Right ventricle lipids in newborn versus near-term fetal sheep (negative-mode LC-MS)

Right ventricle tissue from lambs on their day of birth was compared with that from fetuses at gestational day 142 by normal-phase LC-MS lipidomics in negative ion mode. Birth brings the onset of breathing, feeding and a metabolic shift in the heart from carbohydrate toward fatty acid use. Negative mode favours membrane phospholipids such as PE, PI, PS and cardiolipin.

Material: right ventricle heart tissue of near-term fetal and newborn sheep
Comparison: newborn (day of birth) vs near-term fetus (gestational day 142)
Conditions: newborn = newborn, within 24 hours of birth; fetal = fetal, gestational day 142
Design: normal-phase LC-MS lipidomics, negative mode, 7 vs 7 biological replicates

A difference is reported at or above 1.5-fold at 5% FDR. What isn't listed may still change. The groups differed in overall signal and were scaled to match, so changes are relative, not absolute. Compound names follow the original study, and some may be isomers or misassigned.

Of 181 compounds tested, 4 were higher and none lower in “newborn” than in “fetal”.

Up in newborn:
PC 14:0_14:0 | 9.6×, 7/7 agree
PC 18:1_18:2 | 3×, 7/7 agree
PE 18:1_18:2 | 2.7×, 7/7 agree
PC 16:0_18:2 | 2.1×, 7/7 agree

The few species that rise in newborn hearts are a dimyristoyl PC and phospholipids carrying linoleate (18:2). PC 14:0_14:0 is one of the least abundant species in fetal heart, so its large fold change starts from a low level. Heart tissue holds blood, and some animals in each group are littermates.